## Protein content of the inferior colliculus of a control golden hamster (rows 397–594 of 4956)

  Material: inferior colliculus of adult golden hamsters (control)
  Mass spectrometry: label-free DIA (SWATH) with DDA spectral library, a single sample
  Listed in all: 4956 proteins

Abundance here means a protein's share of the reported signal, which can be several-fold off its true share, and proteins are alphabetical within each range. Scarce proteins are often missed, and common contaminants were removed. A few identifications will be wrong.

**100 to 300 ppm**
  A0A1U7Q2N8
  A0A1U7Q449
  A0A1U7Q4C4
  A0A1U7Q6J6
  A0A1U7QAE4
  A0A1U7QGY5
  A0A1U7QQV4
  A0A1U7QXJ8
  A0A1U7QYH0
  A0A1U7QZJ1
  A0A1U7R4D1
  A0A1U7R665
  A0A1U7R6F7
  A0A1U7RAI7
  A0A1U7RFF3
  A0A1U7RH55
  A0A1U8BDZ2
  A0A1U8BI71
  A0A1U8BYI1
  A0A1U8C3R6
  A0A1U8CEW2
  A0A1U8CV72
  A0A3Q0CA08
  A0A3Q0CGR1
  A0A3Q0CHQ7
  A0A3Q0CIH4
  A0A3Q0CIV0
  A0A3Q0CJY5
  A0A3Q0CK23
  A0A3Q0CKH3
  A0A3Q0CKV9
  A0A3Q0CL92
  A0A3Q0CN90
  A0A3Q0CNW4
  A0A3Q0CPE4
  A0A3Q0CPQ8
  A0A3Q0CPW9
  A0A3Q0CR33
  A0A3Q0CTU7
  A0A3Q0CUL4
  A0A3Q0CUQ5
  A0A3Q0CUU0
  A0A3Q0CUX2
  A0A3Q0CVF3
  A0A3Q0CWL9
  A0A3Q0CWT5
  A0A3Q0CY62
  A0A3Q0CZK8
  A0A3Q0D094
  A0A3Q0D1L2
  A0A3Q0D330
  A0A3Q0D3G5
  A0A3Q0D509
  A0A3Q0D5C2
  A0A3Q0D655
  A0A3Q0D6C3
  A0A3Q0D775
  A0A3Q0D849
  A0A3Q0DA26
  A0A3Q0DAV2
  A0A3Q0DAV4
  A0A3Q0DED6
  A0A3Q0DEF7
  Aak1 (AP2-associated protein kinase 1) [A0A3Q0CLG6]
  Acaa2 (3-ketoacyl-CoA thiolase, mitochondrial) [A0A1U7QZP2]
  Acad9 (Complex I assembly factor ACAD9, mitochondrial) [A0A1U7QCY6]
  Acsf2 (Medium-chain acyl-CoA ligase ACSF2, mitochondrial) [A0A3Q0D016]
  Add2 (Beta-adducin) [A0A1U8BU64]
  Add3 (Gamma-adducin isoform X1) [A0A1U8BU98]
  Ahi1 (Jouberin) [A0A1U8CTD3]
  Ak3 (GTP:AMP phosphotransferase AK3, mitochondrial) [A0A1U7Q5Z8]
  ALDH1A1 (Aldehyde dehydrogenase 1A1) [P86886]
  Amph (Amphiphysin) [A0A1U7QS39]
  Ank1 (Ankyrin-1) [A0A1U7Q7C2]
  Ap2s1 (AP complex subunit sigma) [A0A1U7RDI0]
  Apeh (Acylamino-acid-releasing enzyme) [A0A1U7QAU3]
  Aqp4 (Aquaporin-4) [A0A1U7QDN7]
  Arpc2 (Arp2/3 complex 34 kDa subunit) [A0A1U7QBT5]
  Atp5if1 (ATPase inhibitor, mitochondrial) [A0A1U8CVF2]
  Auh (Methylglutaconyl-CoA hydratase, mitochondrial) [A0A1U7QHQ6]
  Bcat1 (Branched-chain-amino-acid aminotransferase) [A0A1U7QFR7]
  Ca1 (Carbonic anhydrase) [A0A1U7QIM1]
  Ca2 (Carbonic anhydrase) [A0A1U7Q3W6]
  Camkv (CaM kinase-like vesicle-associated protein) [A0A1U8CAA3]
  Capza1 (F-actin-capping protein subunit alpha) [A0A1U7QD74]
  Cct4 (T-complex protein 1 subunit delta) [A0A1U7Q620]
  Cdc42 (Cell division control protein 42 homolog) [A0A1U7QUA0]
  Cisd1 (CDGSH iron-sulfur domain-containing protein 2) [A0A1U7Q6G0]
  Cndp2 (Cytosolic non-specific dipeptidase) [A0A1U7Q662]
  Ctnnb1 (Catenin beta-1) [A0A1U8CE17]
  Dctn1 (Dynactin subunit 1) [A0A1U7QSQ6]
  Ddb1 (DNA damage-binding protein 1) [A0A1U7Q4S9]
  Ddx3x (RNA helicase) [A0A1U8CKS0]
  Ddx5 (Probable ATP-dependent RNA helicase DDX5) [A0A1U8BRT1]
  Dlg4 (Disks large homolog 4) [A0A1U8BLL6]
  Dnaja2 (DnaJ homolog subfamily A member 2) [A0A1U7R1Q6]
  Dpp6 (A-type potassium channel modulatory protein DPP6) [A0A1U7QR05]
  Dstn (Destrin) [A0A1U7Q9J6]
  Dynll2 (Dynein light chain) [A0A1U7QWA7]
  Echs1 (Enoyl-CoA hydratase, mitochondrial) [A0A1U7QE79]
  Efhd2 (EF-hand domain-containing protein D2 isoform X1) [A0A1U7QXE7]
  Ehd3 (LOW QUALITY PROTEIN: EH domain-containing protein 3) [A0A1U7QS99]
  Esd (S-formylglutathione hydrolase) [A0A1U8C186]
  Gabrb1 (Gamma-aminobutyric acid receptor subunit beta-1) [A0A1U7R4F3]
  Gad1 (Glutamate decarboxylase 1) [A0A1U7Q5Z1]
  Gad2 (Glutamate decarboxylase 2) [A0A1U7R9X8]
  Ganab (Neutral alpha-glucosidase AB isoform X2) [A0A1U7Q657]
  Gap43 (Neuromodulin) [A0A1U7QU74]
  Glo1 (Lactoylglutathione lyase) [A0A1U7QQ12]
  Glod4 (Glyoxalase domain-containing protein 4) [A0A1U7Q435]
  Glrx3 (Glutaredoxin-3) [A0A1U7QE94]
  Gna13 (Guanine nucleotide-binding protein subunit alpha-13) [A0A1U7QNV6]
  Gnaq (Guanine nucleotide-binding protein subunit alpha) [A0A1U7Q621]
  Gng2 (Guanine nucleotide-binding protein subunit gamma) [A0A1U8CT66]
  Gsn (Gelsolin) [A0A1U7R919]
  H1-2 (Histone H1.2) [A0A1U7Q3S0]
  Hapln1 (Hyaluronan and proteoglycan link protein 1) [A0A1U8D3H6]
  Hapln4 (Hyaluronan and proteoglycan link protein 4) [A0A1U7R589]
  Hepacam (Hepatic and glial cell adhesion molecule) [A0A1U7QCA9]
  Hnrnpa1 (Heterogeneous nuclear ribonucleoprotein A1) [A0A1U7Q878]
  Hnrnph1 (Heterogeneous nuclear ribonucleoprotein H isoform X5) [A0A1U7QGQ1]
  Hnrnpm (Heterogeneous nuclear ribonucleoprotein M) [A0A1U7QUS6]
  Hpcal1 (Hippocalcin-like protein 1) [A0A1U8CMQ8]
  Hsd17b10 (3-hydroxyacyl-CoA dehydrogenase type-2) [A0A1U7RF68]
  Hsph1 (Heat shock protein 105 kDa) [A0A1U7QP98]
  Idh1 (Isocitrate dehydrogenase [NADP]) [A0A1U7QMD6]
  Lap3 (Cytosol aminopeptidase) [A0A1U7Q4Q8]
  LOC101833775 (Cytochrome c oxidase subunit) [A0A1U7R453]
  LOC101834192 (Programmed cell death 6-interacting protein) [A0A1U7QJ63]
  LOC101840102 (Eukaryotic translation initiation factor 5A-1) [A0A1U7QHC7]
  LOC101841267 (Aldo-keto reductase family 1 member C15) [A0A1U7QPC1]
  LOC101842045 (NADH-cytochrome b5 reductase) [A0A3Q0CF45]
  LOC101844189 (D-dopachrome decarboxylase) [A0A1U7QEV1]
  LOC101844701 (Pregnancy zone protein) [A0A1U8CUG0]
  Lxn (Latexin) [A0A1U7QP62]
  Map1lc3b (Microtubule-associated proteins 1A/1B light chain 3B) [A0A1U7QIV1]
  Mettl2a (tRNA N(3)-cytidine methyltransferase) [A0A1U7QDX9]
  Mgst3 (Glutathione S-transferase 3, mitochondrial) [A0A1U7QNS9]
  Myh9 (Myosin-9) [A0A1U7Q3X8]
  Myo1d (Unconventional myosin-Id) [A0A1U7R0K2]
  Napa (Alpha-soluble NSF attachment protein) [A0A1U8CYN1]
  Ncan (Neurocan core protein) [A0A1U7RFK6]
  Nckap1 (Nck-associated protein 1) [A0A1U7Q3A1]
  Ndufa12 (NADH dehydrogenase [ubiquinone] 1 alpha subcomplex subunit 12) [A0A1U7QKJ7]
  Ndufa2 (NADH dehydrogenase [ubiquinone] 1 alpha subcomplex subunit 2) [A0A1U7QM94]
  Ndufa5 (NADH dehydrogenase [ubiquinone] 1 alpha subcomplex subunit 5) [A0A1U7QPC9]
  Ndufa9 (NADH dehydrogenase [ubiquinone] 1 alpha subcomplex subunit 9, mitochondrial) [A0A1U7RC90]
  Ndufab1 (Acyl carrier protein) [A0A3Q0CCX6]
  Ndufb4 (NADH dehydrogenase [ubiquinone] 1 beta subcomplex subunit 4) [A0A1U7QNY3]
  Ndufb5 (NADH dehydrogenase [ubiquinone] 1 beta subcomplex subunit 5, mitochondrial) [A0A1U7Q5E4]
  Ndufb7 (NADH dehydrogenase [ubiquinone] 1 beta subcomplex subunit 7) [A0A1U7QRM5]
  Ndufb9 (NADH dehydrogenase [ubiquinone] 1 beta subcomplex subunit 9) [A0A1U7QNI9]
  Ndufc2 (NADH dehydrogenase [ubiquinone] 1 subunit C2) [A0A1U7Q9N9]
  Ndufs4 (NADH dehydrogenase [ubiquinone] iron-sulfur protein 4, mitochondrial) [A0A1U7QZZ1]
  Ndufs5 (NADH dehydrogenase [ubiquinone] iron-sulfur protein 5) [A0A1U7QR88]
  Ndufs7 (NADH dehydrogenase [ubiquinone] iron-sulfur protein 7, mitochondrial) [A0A1U8CRN3]
  Ndufs8 (NADH dehydrogenase [ubiquinone] iron-sulfur protein 8, mitochondrial) [A0A1U8C6R2]
  Nipsnap1 (Protein NipSnap homolog 1) [A0A1U7QBT1]
  Nptn (Neuroplastin) [A0A1U8BLY2]
  Nsfl1c (NSFL1 cofactor p47) [A0A1U7Q888]
  Ntm (Neurotrimin isoform X1) [A0A3Q0D4T4]
  Oat (Ornithine aminotransferase) [A0A1U7QEB0]
  Omg (Oligodendrocyte-myelin glycoprotein) [A0A1U7QQD4]
  Pdia6 (Protein disulfide-isomerase A6) [A0A1U7RB20]
  Pgd (6-phosphogluconate dehydrogenase, decarboxylating) [A0A1U7QRI5]
  Plcd1 (Phosphoinositide phospholipase C) [A0A1U7R9D1]
  Prdx4 (thioredoxin-dependent peroxiredoxin) [A0A1U7QS22]
  Prkar2a (cAMP-dependent protein kinase type II-alpha regulatory subunit) [A0A1U7QJ32]
  Prkar2b (cAMP-dependent protein kinase type II-beta regulatory subunit) [A0A1U7QCQ5]
  Prkca (Protein kinase C) [A0A1U7QLD2]
  Psma6 (Proteasome subunit alpha type) [A0A1U7R6M5]
  Rab10 (small monomeric GTPase) [A0A1U7R1L4]
  Rab11a (small monomeric GTPase) [A0A1U7QY95]
  Rab3c (Ras-related protein Rab-3) [A0A1U7Q6B7]
  Rab5a (small monomeric GTPase) [A0A1U7QQE9]
  Rap1b (small monomeric GTPase) [A0A1U7R5R8]
  Rplp2 (Large ribosomal subunit protein P2) [A0A1U7Q529]
  Rps18 (Small ribosomal subunit protein uS13) [A0A3Q0DGK2]
  Rps3 (Small ribosomal subunit protein uS3) [A0A1U7Q9Q4]
  RPS4X (Small ribosomal subunit protein eS4) [P62704]
  Rps8 (40S ribosomal protein S8) [A0A1U7QH16]
  Rtn3 (Reticulon) [A0A3Q0CMF9]
  Scg2 (Secretogranin-2) [A0A1U7QWM0]
  Septin3 (Septin) [A0A1U8BHY2]
  Sfxn1 (Sidoreflexin) [A0A1U7QGA1]
  Sh3bgrl3 (SH3 domain-binding glutamic acid-rich-like protein) [A0A1U7QIF2]
  Sirpa (Tyrosine-protein phosphatase non-receptor type substrate 1) [A0A1U8BKW3]
  Slc12a2 (Solute carrier family 12 member 2 isoform X1) [A0A1U7QMA6]
  Slc17a6 (Vesicular glutamate transporter 2 isoform X3) [A0A3Q0DC36]
  Slc4a10 (Anion exchange protein) [A0A1U7QJS2]
  Stmn1 (Stathmin) [A0A1U8CBA9]
  Syngr3 (Synaptogyrin) [A0A1U7QY52]
  Timm13 (Mitochondrial import inner membrane translocase subunit) [A0A1U7R0S7]
  Tln2 (Talin-2 isoform X2) [A0A1U7QJZ7]
  Tomm22 (Mitochondrial import receptor subunit TOM22 homolog) [A0A1U7QIW6]
  Tppp3 (Tubulin polymerization-promoting protein family member 3) [A0A1U7QZG6]
  Ube2v2 (Ubiquitin-conjugating enzyme E2 variant 2 isoform X2) [A0A1U7R352]
  Wdr7 (WD repeat-containing protein 7) [A0A1U7QAH9]